== NPRL3, GATOR1 complex protein NPRL3 in Homo sapiens [Q12980] ==

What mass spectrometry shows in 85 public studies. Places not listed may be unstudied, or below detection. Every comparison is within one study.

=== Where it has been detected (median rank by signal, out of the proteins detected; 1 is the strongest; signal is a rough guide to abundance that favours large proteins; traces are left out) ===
• A375R cells: #2800 of 5600 (1 study)
• SK-BR-3 cells: #2900 of 5600 (1 study)
• germinal vesicle oocytes: #3100 of 6000 (1 study)
• LNCaP cells: #3500 of 7400 (2 studies, 3400 to 3600)
• MDA-MB-231-LM2 cells: #3000 of 5600 (1 study)
• T47D cells: #3200 of 5600 (1 study)
• HL-60 cells: #2600 of 3800 (1 study)
• A375 cells: #3400 of 6300 (2 studies, 2400 to 4400)
• SUM159PT cells: #3300 of 5600 (1 study)
• iPSC-derived dopaminergic neurons: #4400 of 8800 (1 study)
• iPSC-derived macrophages: #4500 of 9100 (1 study)
• MDA-MB-468 cells: #3500 of 5600 (1 study)
• brain: #3700 of 6300 (1 study)
• MDA-MB-231 cells: #4300 of 7400 (2 studies, 2900 to 5800)
• umbilical vein endothelial cells: #4100 of 6500 (1 study)
• DLD-1 cells: #4900 of 9300 (2 studies, 4100 to 5700)
• OCI-Ly1 cells: #4500 of 7900 (1 study)
• HMy2.C1R cells: #4500 of 7700 (1 study)
• NB1 cells: #4700 of 8300 (2 studies, 3300 to 6000)
• D283 Med cells: #5000 of 9600 (1 study)
• hESC-derived organoids: #4400 of 7200 (1 study)
• 2-cell embryo: #4100 of 6100 (1 study)
• OPM-2 cells: #4700 of 8100 (1 study)
• MCF7 cells: #4500 of 7100 (2 studies, 4000 to 5000)
• DU145 cells: #4200 of 6200 (2 studies, 4100 to 4300)
• GSC456 glioblastoma stem cells: #4500 of 7000 (1 study)
• prostate cancer cells: #5300 of 9600 (1 study)
• MelJuSo cells: #4400 of 6700 (1 study)
• BT-474 cells: #4800 of 7700 (2 studies, 3200 to 6300)
• iPSC-derived neurons: #4900 of 8100 (3 studies, 4600 to 5400)
• lymphoma cell lines: #5200 of 9100 (1 study)
• HEK293T cells: #4700 of 7600 (4 studies, 4100 to 6000)
• MCF10A cells: #4700 of 7300 (4 studies, 2900 to 6300)
• A2780 cells: #4900 of 7600 (2 studies, 4700 to 5100)
• LS180 cells: #5900 of 11000 (1 study)
• NCI-H660 cells: #5500 of 9500 (1 study)
• A549 cells: #5300 of 8800 (2 studies, 4100 to 6500)
• K562 cells: #4800 of 7100 (5 studies, 2600 to 5600)
• white matter: #4700 of 6900 (1 study)
• LS1034 cells: #5100 of 7900 (1 study)
• HCT116 cells: #5400 of 8700 (2 studies, 4100 to 6700)
• cancer cell lines: #4900 of 7300 (1 study)
• KBM-7 cells: #5000 of 7500 (1 study)
• LP-1 cells: #5200 of 8100 (1 study)
• HAP1 cells: #5500 of 8900 (2 studies, 5400 to 5600)
• A431 cells: #5200 of 7900 (1 study)
• induced pluripotent stem cells: #5100 of 7700 (2 studies, 4900 to 5300)
• U2OS cells: #5000 of 7400 (3 studies, 4600 to 5200)
• NCI-H2030 cells: #5300 of 7900 (1 study)
• HMC3 cells: #5400 of 8200 (1 study)
• iPSC-derived cardiomyocytes: #6400 of 11000 (1 study)
• mobilized peripheral blood CD34+ cells: #5600 of 8300 (1 study)
• leukemic stem/progenitor cells: #5500 of 7800 (1 study)
• JJN-3 cells: #5700 of 8400 (1 study)
• SK-MEL-2 cells: #5600 of 8000 (1 study)
• SW1463 cells: #5800 of 8600 (1 study)
• 1321N1 cells: #6500 of 11000 (1 study)
• HT-29 cells: #6100 of 9100 (3 studies, 3100 to 6800)
• SW480 cells: #6000 of 8800 (2 studies, 5800 to 6300)
• PC-3 cells: #6100 of 9000 (1 study)
• T-REx-293 cells: #6200 of 8900 (1 study)
• HEK293 cells: #6300 of 9200 (3 studies, 6000 to 7400)
• Huh7 cells: #6700 of 10000 (2 studies, 6200 to 7300)
• SK-MEL-28 cells: #7100 of 11000 (1 study)

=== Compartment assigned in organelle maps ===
• nucleus (UniProt gives lysosome): U2OS cells, SGBS preadipocytes
• cytosol (UniProt gives lysosome): NCI-H1975 cells, NCI-H2009 cells

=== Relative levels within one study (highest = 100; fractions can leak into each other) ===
• fractions of MDA-MB-231 cells: motile vesicles 100, blebbisomes 58, small extracellular vesicles 10

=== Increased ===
• day 14 of neuronal induction vs undifferentiated iPSCs — human iPSC-derived cells carrying doxycycline-inducible NGN2, cultured feeder-free — 1.7× (n=3)
• LNCaP prostate cancer cells vs benign RWPE-1 cells, both in MEM — human LNCaP prostate cancer cells vs human RWPE-1 benign prostate epithelial cells — 1.5× (n=3)
• 100 nM carfilzomib (4 h) vs DMSO — human OPM2 multiple myeloma cells — 2.4× (n=3)
• 48 h after enzymatic dissociation vs undissociated monolayer — human induced pluripotent stem cell-derived retinal pigment epithelium monolayers — 1.6× (n=3)
• CTCF degradation by IAA (48 h) vs untreated — human SEM B-cell acute lymphoblastic leukemia cells carrying an auxin-inducible degron on CTCF — 1.6× (n=3)

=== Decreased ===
• CR-1-31-B (10 nM, 36 h) vs DMSO — human A375 melanoma cells — 1.5× (n=4)
• CR-1-31-B (10 nM, 36 h) vs DMSO — BRAF-inhibitor-resistant human A375R melanoma cells selected with PLX4032 — quantified only in A375R DMSO (n=4)
• influenza A virus infection (18 h) vs mock — human A549 cells — 2.1× (n=3)
• invasive carcinoma vs FOXJ1-negative epithelium — laser-microdissected epithelial cells from human fallopian tube lesions and high-grade serous carcinoma — 1.5× (n=6)
• CB039 (24 h) vs DMSO — human HCT-116 colon cancer cells — 1.9× (n=4)
• CB093 (24 h) vs DMSO — human HCT-116 colon cancer cells — 1.5× (n=4)
• PHD2 and GSTP1 double knockout vs control — human HT29 colorectal cancer cells — 1.5× (n=3)
• DMAG-17 (3 days) vs untreated — proliferative early-passage human IMR90 lung fibroblasts — 1.8× (n=3)
• day 17 of differentiation vs day 0 — human induced pluripotent stem cells differentiated into keratinocytes in culture — 1.8× (n=5)
• day 7 of neuronal differentiation vs undifferentiated iPSCs — human KOLF2.1J iPSCs differentiated into neurons in culture — 1.7× (n=5)
• day 10 of neuronal differentiation vs undifferentiated iPSCs — human KOLF2.1J iPSCs differentiated into neurons in culture — 1.9× (n=5)
• day 21 of neuronal differentiation vs undifferentiated iPSCs — human KOLF2.1J iPSCs differentiated into neurons in culture — 1.5× (n=5)
• day 7 of differentiation vs day 0 iPSCs — human Ff-I01 iPSCs differentiated into hepatocyte-like cells in 2D culture — 1.8× (n=3)
• day 11 of differentiation vs day 0 iPSCs — human Ff-I01 iPSCs differentiated into hepatocyte-like cells in 2D culture — 1.8× (n=3)
• day 13 of differentiation vs day 0 iPSCs — human Ff-I01 iPSCs differentiated into hepatocyte-like cells in 2D culture — 1.7× (n=3)
• compound T (48 h) vs DMSO — human LNCaP cells — 3.2× (n=3)
• tamoxifen-resistant (TAMR) vs parental, both serum-starved and unstimulated — human MCF7 breast cancer cells — 2.3× (n=3)
• long-term estrogen-deprived (LTED) cells in their own estrogen-free medium vs parental cells in normal medium — human MCF7 breast cancer cells — 1.6× (n=3)
• E14 (1 µM, 18 h) vs DMSO — human MM.1S multiple myeloma cells — 1.5× (n=4)
• 5 uM brequinar (24 h) vs DMSO — human PaTu-8902 pancreatic cancer cells — 1.5× (n=3)
• 5 uM brequinar (24 h) vs DMSO — human PaTu-8988T pancreatic cancer cells — 1.3× (n=3)
• compound T (48 h) vs DMSO — human PC3 cells — 2.8× (n=3)
• day 3 vs day 0 of neuronal induction, 2D culture — human ReNcell neural stem cells differentiated into neurons — 1.9× (n=2)
• day 8 vs day 0 of neuronal induction, 2D culture — human ReNcell neural stem cells differentiated into neurons — 1.7× (n=2)
• day 18 vs day 0 of neuronal induction, 2D culture — human ReNcell neural stem cells differentiated into neurons — 1.5× (n=2)
• 12 h after enzymatic dissociation vs undissociated monolayer — human induced pluripotent stem cell-derived retinal pigment epithelium monolayers — 1.8× (n=3)
• palbociclib alone (enlarged) vs palbociclib plus Torin1 for 6 days — human RPE1 cells arrested in G1 with palbociclib — 1.5× (n=3)
• CDS2 knockout vs control sgRNA — human SK-MEL-2 melanoma cells — 2.6× (n=4)

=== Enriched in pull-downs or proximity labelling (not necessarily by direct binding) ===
• p62 pull-down vs IgG control, untreated cells — anti-p62 immunoprecipitates from human A549 cells vs IgG control immunoprecipitates from human A549 cells — quantified only in p62 IP untreated (n=4)
• TurboID-TMEM192 vs cytosolic TurboID-NES, both after starvation and replenishment — streptavidin pull-downs of biotinylated proteins from human Flp-In T-REx 293 cells expressing TurboID fusions — quantified only in TMEM192 replenished (n=3)
• lysosomal APEX2 (LAMP1) vs cytosolic APEX2 (NES) — streptavidin pull-downs of APEX2-biotinylated proteins from human HEK293T cells — 4.5× (n=3)

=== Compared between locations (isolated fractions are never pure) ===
• MoVes vs small EVs — extracellular vesicles from human MDA-MB-231 breast cancer cells — 10× higher (n=3)